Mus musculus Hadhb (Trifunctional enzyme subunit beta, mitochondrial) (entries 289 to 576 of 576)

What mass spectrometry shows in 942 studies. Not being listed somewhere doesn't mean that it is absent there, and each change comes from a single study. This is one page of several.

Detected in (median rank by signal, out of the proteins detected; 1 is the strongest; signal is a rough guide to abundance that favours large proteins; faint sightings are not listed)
embryonic stem cells — no. 910 of 4900 (26 studies, middle half 860 to 1200)
hippocampal CA pyramidal cell layer — no. 800 of 3800 (1 study)
mixed forebrain culture — no. 760 of 3300 (1 study)
1-cell embryo — no. 600 of 2000 (2 studies, 460 to 740)
Hoxb8 progenitor cells — no. 930 of 4800 (1 study)
gonadal white adipose tissue — no. 440 of 1000 (1 study)
Hoxb8-FL cells — no. 690 of 2600 (1 study)
dentate gyrus granule cell layer — no. 830 of 3700 (1 study)
fetal liver HSPCs — no. 840 of 3800 (1 study)
ML-1 cells — no. 1100 of 7000 (1 study)
mast cells — no. 1100 of 6600 (1 study)
cortex — no. 800 of 3400 (4 studies, 370 to 930)
Th2 cells — no. 1200 of 7200 (2 studies, 520 to 1800)
pre-B cells — no. 770 of 3000 (2 studies, 690 to 860)
Pfa1 cells — no. 900 of 4100 (1 study)
hematopoietic stem cells — no. 550 of 1500 (3 studies, 97 to 650)
granulosa cells — no. 810 of 3200 (1 study)
feces (microbial community with Mus musculus) — no. 400 of 750 (1 study)
small mesenteric artery — no. 470 of 1100 (1 study)
cecal submucosal edema — no. 660 of 2100 (1 study)
ventral mesencephalon — no. 560 of 1500 (1 study)
lens — no. 820 of 3100 (2 studies)
pluripotent stem cells — no. 1200 of 7000 (1 study)
nucleus accumbens — no. 610 of 1700 (4 studies, 350 to 860)
monocytic MDSCs — no. 650 of 1900 (1 study)
Hoxb8-derived neutrophils — no. 960 of 3900 (1 study)
TtT/GF cells — no. 680 of 2000 (1 study)
medial prefrontal cortex — no. 770 of 2400 (1 study)
motor cortex — no. 720 of 2100 (1 study)
MPC3 cells — no. 810 of 2500 (1 study)
frontal cortex — no. 1200 of 5400 (2 studies, 940 to 1400)
medial forebrain bundle — no. 630 of 1500 (1 study)
retina — no. 930 of 3100 (15 studies, middle half 590 to 1100)
lung neutrophils — no. 1100 of 4000 (2 studies, 830 to 1300)
pancreatic cancer cells — no. 1400 of 7100 (1 study)
cochlea — no. 610 of 1300 (1 study)
pancreatic cancer organoids — no. 1200 of 5100 (1 study)
bone marrow-derived macrophages (Mus musculus with Mycobacterium avium) — no. 790 of 2100 (1 study)
bone marrow stromal cells — no. 480 of 800 (1 study)
dentate gyrus — no. 1100 of 3800 (2 studies, 650 to 1500)
gastruloids — no. 1200 of 5000 (1 study)
induced regulatory T cells — no. 1100 of 3800 (1 study)
head — no. 1300 of 5800 (1 study)
intestinal villus — no. 580 of 1000 (1 study)
CT26 cells — no. 830 of 2100 (1 study)
kidney abscess (Mus musculus with Staphylococcus aureus) — no. 860 of 2100 (1 study)
Pfa1 embryonic fibroblasts — no. 830 of 1900 (1 study)
CGR8 cells — no. 1500 of 6000 (1 study)
Hepa 1-6 cells — no. 1500 of 6100 (2 studies, 1200 to 1800)
intestinal smooth muscle — no. 610 of 960 (1 study)
lung adenocarcinoma cells — no. 1500 of 5500 (1 study)
lung tumor-derived cells — no. 860 of 1800 (1 study)
caudate putamen — no. 780 of 1500 (1 study)
3T3-L1 adipocytes — no. 1100 of 3000 (1 study)
activated T cells — no. 1000 of 2300 (1 study)
synovial fluid cells — no. 1200 of 3100 (1 study)
muscle satellite cells — no. 1100 of 2700 (1 study)
urine — no. 980 of 2000 (1 study)
saliva — no. 1100 of 2700 (1 study)
middle cerebral artery — no. 720 of 1100 (1 study)
RIL-175 cells — no. 1000 of 1900 (1 study)
renal proximal tubule cells — no. 1200 of 2000 (1 study)
hippocampal graft (Homo sapiens with Mus musculus) — no. 2300 of 7600 (1 study)
pancreatic ductal adenocarcinoma xenograft (Homo sapiens with Mus musculus) — no. 1500 of 2800 (1 study)
retinal progenitor cells — no. 2500 of 4700 (1 study)
mammary xenograft tumor (Homo sapiens with Mus musculus) — no. 3500 of 8100 (1 study)

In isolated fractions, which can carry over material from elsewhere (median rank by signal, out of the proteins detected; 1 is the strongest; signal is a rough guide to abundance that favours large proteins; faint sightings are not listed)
brown adipocytes, mitochondria — no. 4 of 3200 (1 study)
brown adipose tissue, mitochondria — no. 5 of 1100 (6 studies, 4 to 15)
heart left ventricle, soluble fraction — no. 16 of 3800 (1 study)
heart, decellularized extracellular matrix — no. 14 of 2600 (1 study)
heart, membranes — no. 20 of 3800 (2 studies, 12 to 27)
heart, mitochondria — no. 13 of 890 (15 studies, middle half 9 to 16)
liver, mitochondria — no. 38 of 1800 (8 studies, middle half 36 to 61)
RAW264.7 cells, phagosomes — no. 49 of 2800 (1 study)
mesothelial cells, membranes — no. 84 of 6000 (1 study)
liver, nuclear extract — no. 100 of 6500 (1 study)
kidney tubular epithelial cells, mitochondria — no. 48 of 1400 (1 study)
gastrocnemius muscle, soluble fraction — no. 87 of 4300 (1 study)
heart, integral membranes — no. 46 of 1100 (1 study)
liver, cytoplasm — no. 120 of 6600 (1 study)
small intestinal epithelial cells, membranes — no. 120 of 6400 (1 study)
liver, membranes — no. 95 of 3500 (1 study)
skeletal muscle, mitochondria — no. 32 of 340 (3 studies, 27 to 34)
kidney, mitochondria — no. 75 of 1600 (1 study)
kidney, extracted fraction — no. 92 of 2300 (1 study)
primary hepatocytes, insoluble fraction — no. 91 of 2200 (1 study)
intestinal organoids, mitochondria — no. 110 of 2700 (1 study)
skeletal muscle, soluble fraction — no. 130 of 3100 (1 study)
brain microvessels, microvascular fragments — no. 250 of 9100 (1 study)
urinary bladder, integral membranes — no. 120 of 1800 (1 study)
kidney, nuclear extract — no. 240 of 7200 (1 study)
skeletal muscle, integral membranes — no. 95 of 1100 (1 study)
bone marrow, membranes — no. 270 of 8500 (1 study)
spleen, integral membranes — no. 140 of 2200 (1 study)
pachytene/diplotene/diakinesis spermatocytes, chromatin — no. 140 of 2000 (1 study)
hippocampus, autophagic vesicles — no. 140 of 1800 (1 study)
skeletal muscle, myofibrillar fraction — no. 120 of 1100 (1 study)
GT1-7 cells, mitochondria — no. 210 of 3400 (1 study)
liver, extracellular matrix — no. 200 of 2800 (1 study)
retina photoreceptor segments, photoreceptor segments — no. 210 of 3000 (1 study)
GT1-7 cells, light organelle pellet — no. 230 of 3500 (1 study)
brain, mitochondria — no. 200 of 2400 (3 studies, 170 to 290)
primary myoblasts, cytoplasm — no. 260 of 3800 (1 study)
gonadal white adipocytes, culture medium — no. 360 of 6900 (1 study)
splenic dendritic cells, intracellular compartment — no. 170 of 1500 (1 study)
neocortex, 80S ribosomes — no. 210 of 2200 (1 study)
hippocampus, P2 membrane fraction — no. 240 of 2900 (1 study)
embryonic fibroblasts, membranes — no. 270 of 3700 (1 study)
cerebral cortex, synaptoneurosomes — no. 340 of 5500 (2 studies, 290 to 380)
hepatic stellate cells, membranes — no. 280 of 3900 (1 study)
adipocytes, extracellular vesicles — no. 190 of 1800 (1 study)
testis, 80S ribosomes — no. 170 of 1400 (1 study)
skeletal muscle, insoluble fraction — no. 200 of 1800 (1 study)
lung, nuclear extract — no. 450 of 7400 (1 study)
sciatic nerve, myelin — no. 160 of 1000 (1 study)
skeletal muscle, cytosol — no. 210 of 1500 (1 study)
synaptosomes — no. 270 of 2300 (2 studies, 250 to 290)
brain, synaptoneurosomes — no. 390 of 4300 (1 study)
brain and spinal cord, myelin — no. 400 of 4400 (1 study)
striatum, synaptic mitochondria — no. 200 of 1000 (1 study)
lung, soluble fraction — no. 280 of 1900 (1 study)
hippocampus, synaptosomes — no. 410 of 3900 (6 studies, 210 to 670)
C2C12 cells, cytoplasm — no. 560 of 6900 (1 study)
brain, synaptic vesicles — no. 380 of 3100 (1 study)
brain, membranes — no. 440 of 3900 (3 studies, 390 to 490)
spinal cord, insoluble fraction — no. 440 of 3800 (1 study)
cerebral cortex, synaptic membranes — no. 240 of 1100 (1 study)
cerebral cortex, synaptosomes — no. 580 of 6400 (2 studies, 480 to 670)
retina, membranes — no. 470 of 4200 (1 study)
neocortex, polysomes — no. 330 of 2000 (1 study)
pancreas, soluble fraction — no. 480 of 4000 (1 study)
kidney, integral membranes — no. 330 of 1700 (1 study)
frontal cortex, synaptosomes — no. 440 of 3000 (1 study)
hippocampus, FACS-sorted mossy fiber synaptosomes — no. 400 of 2400 (1 study)
tail tendon, soluble fraction — no. 420 of 2600 (1 study)
striatum, synaptic membranes — no. 460 of 2700 (2 studies, 440 to 470)
leptotene/zygotene spermatocytes, chromatin — no. 380 of 1700 (1 study)
lung, insoluble fraction — no. 420 of 2000 (1 study)
embryonic stem cells, nuclear extract — no. 590 of 3800 (1 study)
intestine, integral membranes — no. 430 of 1900 (1 study)
tail tendon, high salt/SDS extract — no. 340 of 1100 (1 study)
lung, integral membranes — no. 460 of 2200 (1 study)
liver, nucleus — no. 530 of 2800 (1 study)
striatum, synaptosomes — no. 910 of 7800 (1 study)
induced regulatory T cells, cell surface — no. 510 of 2400 (1 study)
inferior colliculus, synaptosome-enriched P2 fraction — no. 750 of 4700 (1 study)
cerebellum, synaptic membranes — no. 600 of 3000 (1 study)
prefrontal cortex, synaptic membranes — no. 630 of 3100 (1 study)
iKras PDAC cells, OOPS organic phase — no. 630 of 2800 (1 study)
stem cells, chromatin — no. 800 of 4300 (1 study)
C2C12 cells, nucleus — no. 940 of 5800 (1 study)
embryonic stem cells, nucleus — no. 1000 of 6700 (1 study)
bone marrow-derived macrophages, phagosomes — no. 590 of 2100 (1 study)
small intestinal epithelial cells, cytosol — no. 970 of 4900 (1 study)
lung, extracellular vesicles — no. 830 of 3600 (1 study)
primary hepatocytes, culture medium — no. 740 of 2900 (1 study)
liver, post-nuclear supernatant — no. 940 of 3800 (1 study)
cortical neuron soma, soma — no. 1300 of 5800 (1 study)
pluripotent stem cells, chromatin — no. 1500 of 5600 (1 study)
cerebral cortex, cytosol — no. 2200 of 8200 (1 study)

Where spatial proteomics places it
mitochondrion — cortical neurons, primary neurons, liver, E14TG2a cells, RAW264.7 cells

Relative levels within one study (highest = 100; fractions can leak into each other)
right ventricle 100, left ventricle 93, left atrium 29, right atrium 24
heart 100, liver 37, skeletal muscle 33, kidney 31, down to telencephalon 21
kidney 100, lung 33, thymus 16, spleen 14
liver nucleus 100, brain nucleus 12, liver pericentric heterochromatin 7, brain pericentric heterochromatin 3
muscle-tendon junction 100, skeletal muscle 93, tendon 38
liver 100, kidney 61, brain 27
heart 100, skeletal muscle 20, liver 18, gonadal adipose tissue 12, down to spleen 2
fractions of neural stem cells: nucleus 100, whole 51, cytosol 29
fractions of 4T1 cells: blebbisomes 100, motile vesicles 56, 2800 g pellet 14, large extracellular vesicles 6, down to small extracellular vesicles 1

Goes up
adipocyte-derived extracellular vesicles from epididymal white adipose tissue of male C57BL/6J mice, isolated by ultracentrifugation | obese vs lean mice, ultracentrifugation-isolated AdEVs | 1.5× (n=4)
aorta segments of adult male Ldlr-/- mice | angiotensin II infusion vs saline | 1.7× (n=48)
aorta of Ldlr-deficient mice | high-fat diet vs regular chow diet, 6 months | 1.6× (n=4)
biceps femoris muscle of young mice | voluntary wheel running vs sedentary, female mice at ZT16 | 1.9× (n=3)
brain of C57BL/6J mice | 4 weeks vs 1 week of age | 2.1× (n=9)
brown adipose tissue of mice | 12 weeks high-fat diet vs chow diet, in wild type | 1.7× (n=4)
corpus callosum of mice | lysolecithin lesion at 14 dpi vs no injection | 1.5× (n=5)
cultured mouse cells with wild-type ZNG1 | Beng50 vs untreated, wild-type cells | 1.8× (n=4)
cultured mouse cells with mutant ZNG1 vs cultured mouse cells with wild-type ZNG1 | ZNG1 mutant vs wild type, both with Beng50 | 2.1× (n=4)
mouse embryonic fibroblasts and early iPSC colonies during reprogramming with Yamanaka factors | CYLD-deficient vs wild-type, day 3 of reprogramming | 1.6× (n=3)
gastrocnemius muscle of adult male mice | COX10 knockout vs wild type | 2.4× (n=3)
mini-gut organoids grown from mouse Lgr5+ intestinal stem cells in Matrigel | differentiated enterocyte-like state (Wnt inhibition with IWP-2) vs crypt-like state (Wnt stimulation with CHIR99021) | 2.3× (n=3)
mini-gut organoids grown in Matrigel from mouse Lgr5+ intestinal stem cells | differentiated (Wnt inhibition, IWP-2) vs crypt-like (Wnt stimulation, CHIR99021) | 2.3× (n=3)
cultured mouse keratinocytes co-cultured with dermal fibroblasts | Foxn1 overexpression vs GFP control, both in normoxia | 1.6×
cultured mouse keratinocytes co-cultured with dermal fibroblasts | Foxn1 overexpression vs GFP control, both in hypoxia | 2.1×
kidney of C57BL/6J mice | 4 weeks vs 1 week of age | 2.2× (n=10)
liver tissue of adult male C57BL/6N mice on a high-fat diet | IMT vs vehicle, both on a high-fat diet | 1.7× (n=3)
ultrapure mitochondria isolated from liver of adult male C57BL/6N mice on a high-fat diet | IMT vs vehicle, both on a high-fat diet | 1.7× (n=3)
liver of female Lal-/- (lysosomal acid lipase-deficient) mice | lanifibranor (30 mg/kg, 21 days) vs vehicle | 2.3× (n=4)
neural stem cells differentiated in culture from mouse E14 embryonic stem cells | Mettl9 knockout vs wild type | 1.7× (n=3)
fully grown oocytes of adult mice | metaphase I vs germinal vesicle stage | 3.6× (n=2)
primary hepatocytes isolated from liver of adult male C57BL/6NTac mice and 2D-cultured vs liver of adult male C57BL/6NTac mice | 24 h 2D culture of primary hepatocytes vs whole liver | 2.7× (n=8)
quadriceps muscle of young mice | voluntary wheel running vs sedentary, female mice at ZT16 | 1.6× (n=3)
small intestinal crypts of young mice | dietary restriction vs ad libitum feeding | 1.6× (n=4)
sorted male germ cells from mouse testis | zygotene vs leptotene spermatocytes | 1.6× (n=3)
striatum of mice | R6/2 vs non-carrier, both with astrocyte-targeted ZFP | 2.2× (n=3)
synaptic membrane fraction from striatum of mice | glutamatergic neuron-specific Fbxo7 knockout vs wild type | 2.1× (n=3)
subcutaneous white adipose tissue of male C57BL/6J mice | cold (5 °C) vs thermoneutral (30 °C), 3 weeks | 7.4× (n=5)
triceps muscle of mice | exercise training vs sedentary | 1.6× (n=5)
white adipose tissue of mice | 5% protein vs 20% protein diet, both high-carbohydrate, wild type | 3.7× (n=4)

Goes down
3T3-L1 adipocytes differentiated in culture | Lactobacillus reuteri lysate vs untreated, day 8 of differentiation | 2.2× (n=4)
primary B cells from mouse lymph nodes, activated in culture | LPS + IL-4 stimulation vs naive | 1.7× (n=3)
primary B cells from mouse lymph nodes | activated vs naive | 1.9× (n=3)
B cells purified from lymph nodes of adult C57BL/6 mice | anti-CD40 + IL-4 (40 h) vs naive | 1.9× (n=3)
B cells purified from lymph nodes of adult C57BL/6 mice | anti-IgM (40 h) vs naive | 1.8× (n=3)
B cells purified from lymph nodes of adult C57BL/6 mice | anti-IgM + anti-CD40 (40 h) vs naive | 1.9× (n=3)
B cells purified from lymph nodes of adult C57BL/6 mice | anti-IgM + anti-CD40 + IL-4 (40 h) vs naive | 2.4× (n=3)
B cells purified from lymph nodes of adult C57BL/6 mice | anti-IgM + IL-4 (40 h) vs naive | 2.6× (n=3)
primary CD4+ T cells from mice transduced with a Foxk1 vector vs primary CD4+ T cells from mice transduced with an empty vector | FOXK1 overexpression vs empty vector, both activated with CD3/CD28 for 24 h | 1.9× (n=4)
primary CD4+ T cells from mice transduced with a Foxk1 vector vs primary CD4+ T cells from mice transduced with an empty vector | FOXK1 overexpression vs empty vector, both activated with CD3/CD28 for 48 h | 1.7× (n=4)
CD8+ T cells from wild-type mice | CD3/CD28 stimulation for 48 h vs not stimulated, Foxk1 knockout | 2.5× (n=4)
EpCAM+ colonic epithelial cells sorted from distal colon of C57BL/6 mice | wild-type C. rodentium-attached cells (6 dpi) vs uninfected | 1.8× (n=3)
EpCAM+ colonic epithelial cells sorted from distal colon of C57BL/6 mice | CRM12 C. rodentium-attached cells (6 dpi) vs uninfected | 1.5× (n=3)
in vitro activated cytotoxic T lymphocytes from mouse, maintained in IL-2 | Usp30 knockout vs wild type, IL-2 maintained | 3.4× (n=4)
in vitro activated cytotoxic T lymphocytes from mouse, maintained in IL-2 | Usp30 knockout vs wild type, both restimulated with anti-CD3 for 4.5 h | 2.9× (n=4)
in vitro activated cytotoxic T lymphocytes from mouse, maintained in IL-2 | Usp30 knockout vs wild type, both restimulated with anti-CD3 for 4.5 h plus cycloheximide | 3.4× (n=4)
mouse embryonic stem cells (E14TG2a) differentiated towards epiblast-like cells | 72 h of epiblast-like cell induction vs untreated | 1.6× (n=4)
heart tissue of mice | heterozygous Chchd10 mutant knock-in vs wild type | 2.5× (n=4)
hearts of mice | AAV wild-type Rbm20 vs PBS, in wild-type mice | 1.5× (n=4)
hearts of mice | Rbm20-R636Q homozygous (DCM) vs wild type, both given PBS | 1.5× (n=4)
NP-40 soluble fraction of left ventricles of 14-17 week old mice | Rbm20 R636Q knock-in vs wild type | 1.4× (n=6)
immortalized bone-marrow-derived macrophages from mice | Pam3CSK4 (100 ng/mL, 6 h) vs untreated | 2.3× (n=3)
immortalized bone-marrow-derived macrophages from mice | extracellular Kdo2-lipid A (1 ng/mL, 24 h) vs untreated | 2.3× (n=3)
immortalized bone-marrow-derived macrophages from mice | transfected Kdo2-lipid A (1 ng/mL, 24 h) vs untreated | 1.6× (n=3)
immortalized bone-marrow-derived macrophages from mice | Pam3CSK4 priming then transfected Kdo2-lipid A vs untreated | 2.1× (n=3)
immortalized bone-marrow-derived macrophages from mice | Pam3CSK4 priming then transfected lipid IVa vs untreated | 3.3× (n=3)
intestinal epithelial cells isolated from the colon of mice | wild-type Citrobacter rodentium infection vs uninfected | 1.4× (n=2)
kidney of adult mice | unilateral ureteral obstruction vs sham operation | 2.1× (n=5)
mouse kidney medullary (KM) cells | ethanol vs untreated, in wild-type cells | 1.7× (n=3)
liver of BALB/c nude mice | SEKI melanoma xenograft cachexia vs tumour-free controls, females | 1.4× (n=2)
liver of LAP-tTA/tetO-MYC mice | MYC-driven hepatocellular carcinoma (MYC on) vs normal liver (MYC off) | 3× (n=9)
liver of adult C57BL/6 mice | NRF1 knockout vs control | 1.6× (n=12)
liver of C57BL/6J mice | 4 weeks vs 1 week of age | 1.5× (n=10)
livers of adult female mice after 24 h fasting | hepatocyte Tsc1 knockout with RagA GTP vs wild type | 1.7× (n=4)
naive CD4+ T cells purified from spleens of mice | 24 h activation with anti-CD3/CD28 vs resting, young mice | 1.9× (n=3)
neocortex lysate of CD-1 mice | P0 vs E17 | 1.8× (n=3)
mouse NIH-3T3 fibroblasts | valinomycin vs vehicle | 2.9× (n=3)
oocytes isolated from mouse ovaries | postnatal day 5 vs day 2 | 1.7× (n=6)
mouse RAW264.7 macrophage cells | heat stress vs control | 2.3× (n=3)
right ventricle of mice | Pkp2 conditional knockout vs control | 1.9× (n=5)
right ventricle of adult mice | chronic hypoxia vs standard chow diet (normoxia) | 1.7× (n=4)
superior mesenteric artery of 14-week-old mice | smooth muscle-specific LRP1 knockout vs wild type | 1.6× (n=4)

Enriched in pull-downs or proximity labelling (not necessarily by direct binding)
APEX2 proximity-labelling streptavidin pull-downs from mouse C2C12 myoblasts | Twinkle-K320E-APEX2 vs empty vector | 3.4× (n=3)
anti-FLAG pull-downs from mouse C2C12 myotubes differentiated for 72 h and transduced with retrovirus | VGLL3-Flag pull-down vs empty vector control, differentiated myotubes | 2.3× (n=3)
Strep-Tactin pull-downs from short-term expanded primary CD4+ T cells of mice | CD5-OST pull-down vs wild-type control pull-down, not stimulated | 7× (n=3)
Strep-Tactin pull-downs from short-term expanded primary CD4+ T cells of mice | CD5-OST pull-down vs wild-type control pull-down, anti-CD3 and anti-CD4 stimulation for 30 s | 4.5× (n=3)
Strep-Tactin pull-downs from short-term expanded primary CD4+ T cells of mice | CD5-OST pull-down vs wild-type control pull-down, anti-CD3 and anti-CD4 stimulation for 120 s | 2.9× (n=3)
Strep-Tactin pull-downs from short-term expanded primary CD4+ T cells of mice | CD5-OST pull-down vs wild-type control pull-down, anti-CD3 and anti-CD4 stimulation for 300 s | 4.7× (n=3)
anti-FLAG pull-downs from Eif4a2-knockout mouse embryonic stem cells | FLAG-Eif4a2 isoform 1 pull-down vs empty FLAG vector | quantified only in Eif4a2 iso1 (n=3)
immunoprecipitates from mouse hippocampus extract | anti-α1 IP vs anti-Gria2/3 control IP | 2.2× (n=4)
streptavidin pull-downs of mitochondrial proximity-labeled proteins from dissociated kidney cells of healthy C57BL/6 mice | photocatalyst CAT-S labeling vs no-catalyst control | 2.9× (n=3)
antibody-guided proximity-labeling pull-downs from mouse RAW264.7 macrophage cells | SSBP1 antibody vs PABPC1 antibody | 3.5× (n=3)
nucleic acid affinity pull-downs from lysates of mouse RAW 264.7 macrophages | poly(A:U) vs poly(U) | 3.5× (n=4)

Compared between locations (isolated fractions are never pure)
Mus musculus 4T1 cells | big EVs vs small EVs | quantified only in big EVs (n=3)
extracellular vesicles from mouse 4T1 breast cancer cells | MoVes vs small EVs | 110× higher (n=3)
extracellular vesicles from mouse 4T1 breast cancer cells | MoVes vs large EVs | 8× higher (n=3)
Mus musculus | brain capillary fraction vs whole brain lysate | 4.3× higher (n=4)
Mus musculus | isolated brain endothelial cells vs full brain tissue | 2.8× higher (n=4)
FACS-sorted cells from mouse embryonic stem cell-derived gastruloids | BFP-positive vs reporter-negative cells | 1.6× higher (n=3)
FACS-sorted cells from mouse embryonic stem cell-derived gastruloids | GFP-positive vs reporter-negative cells | 1.9× higher (n=3)
FACS-sorted cells from mouse embryonic stem cell-derived gastruloids | RFP-positive vs reporter-negative cells | 1.5× higher (n=3)
Mus musculus mitochondria | heart vs skeletal muscle mitochondria, fed | 2.2× higher (n=5)
Mus musculus | heart vs skeletal muscle | 3× higher (n=4)
Mus musculus | kidney vs brain | 2.3× higher (n=2)
Mus musculus nuclear extract | kidney vs liver, ZT4 | 2.5× lower (n=3)
Mus musculus nuclear extract | kidney vs liver, ZT7 | 1.8× lower (n=3)
Mus musculus nuclear extract | kidney vs liver, ZT10 | 1.7× lower (n=3)
heart tissue of mice | left atrium vs left ventricle | 3.1× lower (n=3)
Mus musculus | liver vs brain | 2.3× higher (n=2)
Mus musculus liver | pericentric heterochromatin vs whole nuclei, liver | 13× lower (n=3)
Mus musculus | liver vs brain | 3.7× higher (n=2)
Mus musculus | lung vs kidney | 3.4× lower (n=3)
Mus musculus nuclear extract | lung vs liver, ZT7 | 2.7× lower (n=3)
Mus musculus nuclear extract | lung vs liver, ZT10 | 5.4× lower (n=3)
Mus musculus | mesangial cells vs endothelial cells | 1.5× higher (n=5)
mouse neural stem cells | nucleus vs whole cell input | 2× higher (n=4)
mouse neural stem cells | nucleus vs cytosol | 3.4× higher (n=4)
Mus musculus | outer nuclear layer vs photoreceptor segments, in control mice | 7.7× lower (n=6)
heart tissue of mice | right atrium vs right ventricle | 4.2× lower (n=3)
Mus musculus T-cell blasts | TIS vs parental cell lysate | 7.8× lower (n=3)
Mus musculus T-cell blasts | exosomes vs parental cell lysate | 380× lower (n=3)
Mus musculus T-cell blasts | TIS vs parental cell lysate | 20× lower (n=3)
Mus musculus T-cell blasts | exosomes vs parental cell lysate | 16× lower (n=3)
soleus muscle of mice, dissected into parts | tendon vs central muscle | 2.5× lower (n=4)
soleus muscle of mice, dissected into parts | tendon vs muscle-tendon junction | 2.6× lower (n=4)

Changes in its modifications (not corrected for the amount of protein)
S412 phosphorylation (Q99JY0): mouse 3T3-L1 adipocytes differentiated in culture | dexamethasone vs untreated, both insulin-stimulated | 2.3× lower (n=4)
S412 phosphorylation (Q99JY0): mouse 3T3-L1 adipocytes differentiated in culture | TNF vs untreated, both insulin-stimulated | 1.6× lower (n=4)
S412 phosphorylation (Q99JY0): mouse 3T3-L1 adipocytes differentiated in culture | dexamethasone vs untreated, both unstimulated | 2.5× lower (n=4)